**Mus musculus Vma21, Vacuolar ATPase assembly integral membrane protein Vma21**

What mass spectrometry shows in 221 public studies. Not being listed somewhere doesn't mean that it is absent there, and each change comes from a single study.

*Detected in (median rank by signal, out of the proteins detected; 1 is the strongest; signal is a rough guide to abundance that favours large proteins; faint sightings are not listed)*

* mini-oocytes: #140 of 6000 (1 study)
* hepatoma cells: #670 of 8600 (1 study)
* immortalized macrophages: #580 of 4900 (1 study)
* germinal vesicle oocytes: #580 of 3800 (2 studies, 490 to 680)
* full-grown oocytes: #590 of 3200 (2 studies, 250 to 940)
* primary neurons: #1000 of 9200 (1 study)
* late 1-cell embryo: #780 of 5200 (2 studies, 740 to 820)
* late 2-cell embryo: #840 of 5200 (2 studies, 670 to 1000)
* adipose tissue: #960 of 6500 (1 study)
* liver-recruited macrophages: #830 of 4600 (1 study)
* pancreatic islets: #1000 of 7200 (2 studies, 790 to 1300)
* metaphase II oocytes: #550 of 1600 (1 study)
* MII oocytes: #1000 of 5200 (3 studies, 860 to 1100)
* C2C12 myotubes: #870 of 3800 (3 studies, 790 to 1900)
* hypothalamus: #1200 of 7100 (3 studies, 1000 to 1400)
* gonadal white adipocytes: #1200 of 7600 (1 study)
* 4-cell embryo: #660 of 2000 (3 studies, 620 to 680)
* oocytes: #890 of 3600 (4 studies, 170 to 1100)
* testis: #1400 of 8400 (3 studies, 1000 to 1600)
* γδT17 cells: #1200 of 6100 (1 study)
* ovary: #1400 of 7900 (1 study)
* 2-cell embryo: #660 of 1800 (2 studies, 510 to 810)
* astrocytes: #1200 of 6200 (1 study)
* cardiac outflow tract: #1200 of 6200 (1 study)
* gonadal adipose tissue: #1300 of 6400 (1 study)
* hippocampus: #1400 of 6600 (13 studies, middle half 990 to 2200)
* 1-cell embryo: #760 of 2000 (2 studies, 590 to 930)
* peritoneal macrophages: #1400 of 6800 (1 study)
* splenic red pulp macrophages: #1400 of 6400 (1 study)
* mast cells: #1400 of 6600 (1 study)
* MIN6 cells: #970 of 3000 (1 study)
* kidney glomerulus: #1700 of 8800 (1 study)
* stomach: #1600 of 7700 (3 studies, 1600 to 1900)
* morula: #1200 of 4300 (2 studies, 520 to 2000)
* epididymal white adipose tissue: #1600 of 6700 (2 studies, 1400 to 1700)
* intestine: #1700 of 7800 (2 studies, 1300 to 2100)
* intestinal epithelial cells: #1700 of 7300 (1 study)
* nucleus pulposus: #1300 of 4300 (1 study)
* pancreas: #1700 of 7400 (2 studies, 1500 to 2000)
* IMG microglial cells: #1800 of 7700 (2 studies, 1400 to 2200)
* C2C12 cells: #1700 of 6100 (2 studies, 1600 to 1700)
* Neuro-2a cells: #1800 of 7200 (2 studies, 1500 to 2100)
* microglia: #1800 of 6700 (6 studies, 760 to 3100)
* spleen: #2000 of 8100 (7 studies, 1200 to 4100)
* retina: #1600 of 4800 (7 studies, 740 to 3800)
* cortical neurons: #1700 of 5500 (3 studies, 1100 to 2000)
* BV-2 cells: #1900 of 7100 (2 studies, 890 to 3000)
* embryonic fibroblasts: #2000 of 6900 (11 studies, middle half 1400 to 2900)
* brain: #1800 of 6000 (15 studies, middle half 1300 to 2900)
* 8-cell embryo: #1000 of 1900 (4 studies, 600 to 1500)
* CLU177 cells: #1600 of 4100 (1 study)
* thymus: #2200 of 7900 (2 studies, 1700 to 2600)
* CD8+ T cells: #2000 of 6600 (5 studies, 940 to 4500)
* spinal cord stem cell cultures: #2200 of 7700 (1 study)
* bone marrow: #2200 of 7600 (2 studies, 1200 to 3200)
* hepatocytes: #1900 of 5300 (2 studies, 1500 to 2300)
* neural retina: #2000 of 6200 (2 studies, 1100 to 3000)
* cortical cultures (Mus musculus with Human alphaherpesvirus 1): #1700 of 4100 (1 study)
* neuroblastoma tumor: #2400 of 8200 (2 studies, 1800 to 3100)
* lung: #2500 of 8400 (5 studies, 1400 to 4000)
* subcutaneous white adipose tissue: #2100 of 6100 (3 studies, 1500 to 2200)
* aorta: #1800 of 4400 (3 studies, 1300 to 2600)
* subcutaneous adipose tissue: #2500 of 8700 (1 study)
* cortical cultures: #1800 of 4200 (1 study)
* visceral adipose tissue: #2600 of 8700 (1 study)
* liver: #2100 of 5800 (28 studies, middle half 1600 to 3300)
* bone marrow-derived macrophages: #2200 of 6400 (4 studies, 1400 to 5400)
* cerebellum: #2400 of 6900 (3 studies, 560 to 3400)
* sciatic nerve: #2400 of 6700 (4 studies, 1900 to 2900)
* large intestine: #2500 of 7300 (1 study)
* brown adipose tissue: #2300 of 6000 (4 studies, 1800 to 3400)
* glomeruli: #2900 of 9700 (1 study)
* skeletal muscle: #2400 of 6500 (3 studies, 1400 to 2600)
* femur: #2400 of 6200 (1 study)
* jejunum: #2700 of 7600 (2 studies, 2000 to 3500)
* RAW264.7 cells (Mus musculus with Streptococcus suis): #1700 of 2800 (1 study)
* colon: #3100 of 8800 (3 studies, 2000 to 3300)
* heart: #2500 of 5500 (5 studies, 1800 to 4000)
* pancreatic cancer cells: #2800 of 7100 (1 study)
* CD4+ T cells: #2900 of 7400 (3 studies, 2000 to 4600)
* kidney: #3000 of 7700 (6 studies, 2300 to 6700)
* mixed forebrain culture: #2000 of 3300 (1 study)
* B16-F10 cells: #3100 of 7400 (1 study)
* Pfa1 embryonic fibroblasts: #1900 of 2800 (1 study)
* NIH-3T3 cells: #3000 of 6800 (2 studies, 2400 to 3600)
* activated B cells: #3200 of 7800 (2 studies, 1900 to 4600)
* Hoxb8-derived neutrophils: #2400 of 3900 (1 study)
* Hepa 1-6 cells: #3400 of 7800 (1 study)
* calvaria: #2600 of 4600 (1 study)
* ileum: #3000 of 6100 (1 study)
* leukemia stem cells: #3000 of 6100 (2 studies, 910 to 5200)
* dorsal root ganglion: #3500 of 7900 (3 studies, 2500 to 6600)
* alveolar macrophages: #2500 of 4000 (1 study)
* N9 microglia: #3200 of 6300 (1 study)
* NSC-34 cells: #3200 of 6300 (1 study)
* corpus callosum: #2900 of 5100 (2 studies, 2500 to 3300)
* forearm bone: #3300 of 6400 (1 study)
* paw skin: #3400 of 6900 (2 studies, 3200 to 3700)
* round spermatids: #3200 of 6100 (2 studies, 1800 to 4700)
* hippocampal neurons: #3600 of 7300 (2 studies, 2800 to 4500)
* lung neutrophils: #2800 of 4200 (1 study)
* spermatocytes: #3700 of 7000 (1 study)
* cytotoxic T cells: #3700 of 6800 (2 studies, 3300 to 4100)
* distal colon: #3500 of 6000 (1 study)
* MutuDC cells: #3600 of 6400 (1 study)
* cardiomyocytes: #3400 of 5500 (1 study)
* pelvis: #3600 of 6100 (1 study)
* spinal cord macrophages: #4200 of 8400 (1 study)
* Ba/F3 cells: #3500 of 5700 (1 study)
* proximal colon: #3600 of 5900 (1 study)
* striatum: #4100 of 7800 (3 studies, 2300 to 6100)
* LM3 cells: #3600 of 5800 (1 study)
* bEnd.3 cells: #3600 of 5600 (1 study)
* cortical astrocytes: #3900 of 6500 (1 study)
* pancreatic epithelial cells: #3600 of 5400 (1 study)
* ML-1 cells: #4200 of 7000 (1 study)
* T cells: #4400 of 7400 (1 study)
* B cells: #4000 of 6000 (1 study)
* head: #3900 of 5800 (1 study)
* B16 cells: #3900 of 5600 (1 study)
* colon epithelial cells: #4300 of 6800 (1 study)
* small intestine: #4500 of 6900 (1 study)
* thoracic aorta: #4800 of 7900 (1 study)
* spermatogonia: #5000 of 7300 (1 study)

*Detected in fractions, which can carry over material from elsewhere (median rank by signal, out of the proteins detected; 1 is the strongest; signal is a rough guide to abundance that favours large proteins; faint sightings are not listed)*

* hepatic stellate cells, membranes: #400 of 3900 (1 study)
* brain and spinal cord, myelin: #440 of 4400 (1 study)
* small intestinal epithelial cells, membranes: #560 of 6400 (1 study)
* GT1-7 cells, light organelle pellet: #570 of 3500 (1 study)
* bone marrow, membranes: #990 of 8500 (1 study)
* J774 macrophages, light membranes: #610 of 3100 (1 study)
* cortical neuron soma, soma: #1000 of 5800 (1 study)
* brain microvessels, microvascular fragments: #1400 of 9100 (1 study)
* E0771 LM2 cells, plasma membrane: #980 of 3300 (1 study)
* C2C12 cells, cytoplasm: #1500 of 6900 (1 study)
* hippocampus, synaptosomes: #1800 of 8100 (1 study)
* cerebral cortex, synaptosomes: #2200 of 8100 (1 study)
* gonadal white adipocytes, culture medium: #2000 of 6900 (1 study)

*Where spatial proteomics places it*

* endoplasmic reticulum and golgi apparatus: E14TG2a cells

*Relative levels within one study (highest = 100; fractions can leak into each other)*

* 4-cell embryo 100, late 1-cell embryo 99, late 2-cell embryo 64, 8-cell embryo 50, down to blastocyst 16
* brain 100, gonadal adipose tissue 56, bone marrow 46, spleen 43, down to skeletal muscle 15
* fractions of 4T1 cells: 2800 g pellet 100, motile vesicles 63, blebbisomes 54, large extracellular vesicles 34, down to small extracellular vesicles 9

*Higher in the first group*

* obese vs lean mice, SEC-isolated AdEVs — adipocyte-derived extracellular vesicles from epididymal white adipose tissue of male C57BL/6J mice, isolated by size-exclusion chromatography — 2.7× (n=4)
* activated vs naive — primary B cells from mouse lymph nodes — 1.6× (n=3)
* CD3/CD28 activation for 24 h vs non-stimulated, empty vector — primary CD4+ T cells from mice transduced with an empty vector — 1.9× (n=4)
* wild-type C. rodentium-attached cells (6 dpi) vs uninfected — EpCAM+ colonic epithelial cells sorted from distal colon of C57BL/6 mice — 1.4× (n=3)
* CRM12 C. rodentium-attached cells (6 dpi) vs uninfected — EpCAM+ colonic epithelial cells sorted from distal colon of C57BL/6 mice — 1.5× (n=3)
* cycloheximide (12 h) vs untreated (12 h) — cultured early preimplantation embryos of mice — 2.3× (n=2)
* trichostatin A vs DMSO vehicle, in type 2 diabetic mice — hippocampus of adult mice — 1.6× (n=5)
* hepatocyte-specific Atg7 knockout vs control — cytoplasmic fraction of livers from 3-month-old C57BL/6 mice — 3×
* hepatocyte Atg7 knockout with p62 S351A vs control — cytoplasmic fraction of livers from 3-month-old C57BL/6 mice — 2.4×
* hepatocyte Atg7 knockout with p62 T352A vs control — cytoplasmic fraction of livers from 3-month-old C57BL/6 mice — 2.3×

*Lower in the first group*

* 8-cell embryo vs 4-cell embryo — mouse oocytes and preimplantation embryos — 2× (n=3)
* LPS + IL-4 stimulation vs naive — primary B cells from mouse lymph nodes, activated in culture — 3.7× (n=3)
* LPS and IL-4 (24 h) vs naive — CD19+ B cells sorted from lymph nodes of adult C57BL/6 mice — 2.6× (n=3)
* anti-CD40 + IL-4 (40 h) vs naive — B cells purified from lymph nodes of adult C57BL/6 mice — 1.7× (n=3)
* anti-IgM + IL-4 (40 h) vs naive — B cells purified from lymph nodes of adult C57BL/6 mice — 1.6× (n=3)
* blastocyst vs full-grown oocyte — blastocysts from C57BL/6J female x PWK/PhJ male mice, cultured in vitro from 8-cell embryos vs full-grown oocytes of C57BL/6J female mice — quantified only in Full-grown oocyte (n=2)
* Ndufs4 knockout vs non-targeting control — allograft tumors of mouse melanoma cells grown in C57BL/6 mice — 1.3× (n=4)
* lean-mouse adipocyte EVs (ultracentrifugation) vs vehicle — SILAC heavy-labelled mouse MIN6 insulinoma cells — 2× (n=4)
* obese-mouse adipocyte EVs (ultracentrifugation) vs vehicle — SILAC heavy-labelled mouse MIN6 insulinoma cells — 1.7× (n=4)
* morula vs 8-cell embryo — mouse oocytes and preimplantation embryos — 1.7× (n=3)
* spared nerve injury vs sham surgery, 14 days after — sciatic nerve of 4-week-old male mice — 1.7× (n=6)

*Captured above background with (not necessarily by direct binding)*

* FZD4-BioID pull-down vs GFP-BioID pull-down — streptavidin pull-downs of V5-FZD4-BioID from mouse bEnd.3 brain endothelial cells vs streptavidin pull-downs of GFP-BioID from mouse bEnd.3 brain endothelial cells — 3× (n=2)
* Advillin-Cre TurboID vs Cre-negative control, both given biotin water — streptavidin pull-downs from L3-L5 dorsal root ganglia of adult mice fed biotin water — quantified only in TurboID neurons (n=8)
* RACK2 pull-down vs beads without RACK2 — pull-downs with avidin beads from mouse liver lysate — 32× (n=2)

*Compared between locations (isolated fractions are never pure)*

* MoVes vs small EVs — extracellular vesicles from mouse 4T1 breast cancer cells — 6.8× higher (n=3)
* MoVes vs large EVs — extracellular vesicles from mouse 4T1 breast cancer cells — 1.6× higher (n=3)